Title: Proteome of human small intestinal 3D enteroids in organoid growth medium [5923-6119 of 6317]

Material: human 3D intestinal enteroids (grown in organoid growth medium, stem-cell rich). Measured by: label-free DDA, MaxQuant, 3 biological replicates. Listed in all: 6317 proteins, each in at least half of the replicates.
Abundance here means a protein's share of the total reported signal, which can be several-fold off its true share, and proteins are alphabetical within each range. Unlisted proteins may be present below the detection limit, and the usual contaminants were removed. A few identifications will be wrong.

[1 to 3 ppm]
gene	protein
AFG1L	AFG1-like ATPase
ATF7IP	Activating transcription factor 7-interacting protein 1
B4GALT4	Beta-1,4-galactosyltransferase 4
BRD7	Bromodomain-containing protein 7
C4A	Complement C4-A
CDX2/CDX1/CDX4	Homeobox protein CDX-2
CEP76	Centrosomal protein of 76 kDa
CNKSR1	Connector enhancer of kinase suppressor of ras 1
COBL	Protein cordon-bleu
DCUN1D5	DCN1-like protein 5
DNAJA4	DnaJ homolog subfamily A member 4
DPYD	Dihydropyrimidine dehydrogenase [NADP(+)]
EXT2	Exostosin-2
FLVCR1	Choline/ethanolamine transporter FLVCR1
GMEB2	Glucocorticoid modulatory element-binding protein 2
GNPTAB	N-acetylglucosamine-1-phosphotransferase subunits alpha/beta
HLA-DQB1	HLA class II histocompatibility antigen, DQ beta 1 chain
INAVA	Innate immunity activator protein
IRF2BPL	Probable E3 ubiquitin-protein ligase IRF2BPL
KIF21A	Kinesin-like protein KIF21A
KLF4/KLF2/KLF12	Krueppel-like factor 4
LDLRAP1	Low density lipoprotein receptor adapter protein 1
MED16	Mediator of RNA polymerase II transcription subunit 16
MEP1A	Meprin A subunit alpha
MLST8	Target of rapamycin complex subunit LST8
NDC80	Kinetochore protein NDC80 homolog
PHRF1	PHD and RING finger domain-containing protein 1
PIK3CA	Phosphatidylinositol 4,5-bisphosphate 3-kinase catalytic subunit alpha isoform
R3HDM1	R3H domain-containing protein 1
RABEPK	Rab9 effector protein with kelch motifs
REPS2	RalBP1-associated Eps domain-containing protein 2
SDE2	Splicing regulator SDE2
SHROOM1	Protein Shroom1
SLC35A2	UDP-galactose translocator
SLC6A8	Sodium- and chloride-dependent creatine transporter 1
SMPD3	Sphingomyelin phosphodiesterase 3
TARS3	Threonine--tRNA ligase 2, cytoplasmic
TBC1D22B	TBC1 domain family member 22B
THAP12	52 kDa repressor of the inhibitor of the protein kinase
TSC2	Tuberin
TYMS	Thymidylate synthase
WRAP53	Telomerase Cajal body protein 1
WWOX	WW domain-containing oxidoreductase

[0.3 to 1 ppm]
gene	protein_name
ABHD17B	Alpha/beta hydrolase domain-containing protein 17B
ANGPTL4	Angiopoietin-related protein 4
AP1AR	AP-1 complex-associated regulatory protein
AP5Z1	AP-5 complex subunit zeta-1
ARAP2	Arf-GAP with Rho-GAP domain, ANK repeat and PH domain-containing protein 2
ARHGAP26	Rho GTPase-activating protein 26
ARHGAP4	Rho GTPase-activating protein 4
ARHGAP44	Rho GTPase-activating protein 44
ARMC9	LisH domain-containing protein ARMC9
BORCS7	BLOC-1-related complex subunit 7
C2orf72	Uncharacterized protein C2orf72
CAPN8	Calpain-8
CCDC61	Centrosomal protein CCDC61
CCDC97	Coiled-coil domain-containing protein 97
CCNDBP1	Cyclin-D1-binding protein 1
CD68	Macrosialin
CDHR5	Cadherin-related family member 5
CHCHD7	Coiled-coil-helix-coiled-coil-helix domain-containing protein 7
CHKB	Choline/ethanolamine kinase
CRACR2B	EF-hand calcium-binding domain-containing protein 4A
CTDNEP1	CTD nuclear envelope phosphatase 1
DES	Desmin
DGKE	Diacylglycerol kinase epsilon
DLG5	Disks large homolog 5
DMAC2	Distal membrane-arm assembly complex protein 2
DNAJC17	DnaJ homolog subfamily C member 17
EEF1AKMT2	EEF1A lysine methyltransferase 2
EIF4E3	Eukaryotic translation initiation factor 4E type 3
EP400	E1A-binding protein p400
EPX	Eosinophil peroxidase
ETFRF1	Electron transfer flavoprotein regulatory factor 1
EYA3	Protein phosphatase EYA3
EZH2	Histone-lysine N-methyltransferase EZH2
FAM110C	Protein FAM110C
FAM83D	Protein FAM83D
FAM83E	Protein FAM83E
FAM83F	Protein FAM83F
FBRS	Probable fibrosin-1
FBXO42	F-box only protein 42
FGGY	FGGY carbohydrate kinase domain-containing protein
FLNC	Filamin-C
FSD1L	FSD1-like protein
FZD7	Frizzled-7
GCNT1	Beta-1,3-galactosyl-O-glycosyl-glycoprotein beta-1,6-N-acetylglucosaminyltransferase
GDAP2	Ganglioside-induced differentiation-associated protein 2
GLYCTK	Glycerate kinase
GRAMD1A	Protein Aster-A
GRPEL2	GrpE protein homolog 2, mitochondrial
GTF2H1	General transcription factor IIH subunit 1
GUCD1	Protein GUCD1
HAAO	3-hydroxyanthranilate 3,4-dioxygenase
HNF4G	Hepatocyte nuclear factor 4-gamma
HPS5	BLOC-2 complex member HPS5
IFNAR2	Interferon alpha/beta receptor 2
INO80	Chromatin-remodeling ATPase INO80
IPO13	Importin-13
ITPKC	Inositol-trisphosphate 3-kinase C
KIF16B	Kinesin-like protein KIF16B
LARP4	La-related protein 4
LEPROT	Leptin receptor gene-related protein
LIG4	DNA ligase 4
LIPH	Lipase member H
LZTS2	Leucine zipper putative tumor suppressor 2
MAGI3	Membrane-associated guanylate kinase, WW and PDZ domain-containing protein 3
MAP1B	Microtubule-associated protein 1B
MAST3	Microtubule-associated serine/threonine-protein kinase 3
MATN2	Matrilin-2
MDP1	Magnesium-dependent phosphatase 1
MED31	Mediator of RNA polymerase II transcription subunit 31
MEF2D	Myocyte-specific enhancer factor 2D
MOB3B	MOB kinase activator 3B
MTF2	Metal-response element-binding transcription factor 2
MTRF1L	Peptide chain release factor 1-like, mitochondrial
MYL9	Myosin regulatory light polypeptide 9
MYZAP	Myocardial zonula adherens protein
NAA80	N-alpha-acetyltransferase 80
NAGPA	N-acetylglucosamine-1-phosphodiester alpha-N-acetylglucosaminidase
NAV1	Neuron navigator 1
NCOA7	Nuclear receptor coactivator 7
NDFIP2	NEDD4 family-interacting protein 2
NFKBIE	NF-kappa-B inhibitor epsilon
NME6	Nucleoside diphosphate kinase 6
NOL4L/NOL4	Nucleolar protein 4-like
OASL	2'-5'-oligoadenylate synthase-like protein
PADI1	Protein-arginine deiminase type-1
PDE4DIP	Myomegalin
PDZK1IP1	PDZK1-interacting protein 1
PEX13	Peroxisomal membrane protein PEX13
PEX7	Peroxisomal targeting signal 2 receptor
PHLDB2	Pleckstrin homology-like domain family B member 2
PIGN	GPI ethanolamine phosphate transferase 1
PKN1	Serine/threonine-protein kinase N1
PLPP1	Phospholipid phosphatase 1
PPCDC	Phosphopantothenoylcysteine decarboxylase
PPP2R2D	Serine/threonine-protein phosphatase 2A 55 kDa regulatory subunit B delta isoform
PRDM10	PR domain zinc finger protein 10
PTPRH	Receptor-type tyrosine-protein phosphatase H
RAD54L2	Helicase ARIP4
RANBP9	Ran-binding protein 9
RASSF7	Ras association domain-containing protein 7
RBM19	Probable RNA-binding protein 19
RBM6	RNA-binding protein 6
RGL3	Ral guanine nucleotide dissociation stimulator-like 3
RIN2	Ras and Rab interactor 2
RIOK3	Serine/threonine-protein kinase RIO3
RIPK4	Receptor-interacting serine/threonine-protein kinase 4
RNF7	RING-box protein 2
RPS6KB1	Ribosomal protein S6 kinase beta-1
RSBN1L	Lysine-specific demethylase RSBN1L
RYBP	RING1 and YY1-binding protein
S100A9	Protein S100-A9
SAT2	Thialysine N-epsilon-acetyltransferase
SCIN	Scinderin
SEPTIN6	Septin-6
SGSH	N-sulphoglucosamine sulphohydrolase
SH2B1	SH2B adapter protein 1
SH3RF2	E3 ubiquitin-protein ligase SH3RF2
SIPA1	Signal-induced proliferation-associated protein 1
SLC44A3	Choline transporter-like protein 3
SLFN11	Schlafen family member 11
SMARCD1	SWI/SNF-related matrix-associated actin-dependent regulator of chromatin subfamily D member 1
SNX17	Sorting nexin-17
SORBS2	Sorbin and SH3 domain-containing protein 2
SPECC1L	Cytospin-A
SPTB	Spectrin beta chain, erythrocytic
STEAP3	Metalloreductase STEAP3
STIM2	Stromal interaction molecule 2
STING1	Stimulator of interferon genes protein
SUCO	SUN domain-containing ossification factor
SULT1B1	Sulfotransferase 1B1
SULT2A1	Sulfotransferase 2A1
SYNPO	Synaptopodin
TAF6L	TAF6-like RNA polymerase II p300/CBP-associated factor-associated factor 65 kDa subunit 6L
TAF7	Transcription initiation factor TFIID subunit 7
TAF8	Transcription initiation factor TFIID subunit 8
TAPT1	Transmembrane anterior posterior transformation protein 1 homolog
TBCK	TBC domain-containing protein kinase-like protein
TCP11L1	T-complex protein 11-like protein 1
THAP11	THAP domain-containing protein 11
TLCD1	TLC domain-containing protein 1
TMEM92	Transmembrane protein 92
TRIM5	Tripartite motif-containing protein 5
TSKU	Tsukushi
UNK	RING finger protein unkempt homolog
UQCC5	Ubiquinol-cytochrome c reductase complex assembly factor 5
USP43	Ubiquitin carboxyl-terminal hydrolase 43
VAMP4	Vesicle-associated membrane protein 4
VWA2	von Willebrand factor A domain-containing protein 2
WDFY3	WD repeat and FYVE domain-containing protein 3
WDR81	WD repeat-containing protein 81
XYLB	Xylulose kinase
ZNF787	Zinc finger protein 787
ZNF800	Zinc finger protein 800
ZNHIT2	Zinc finger HIT domain-containing protein 2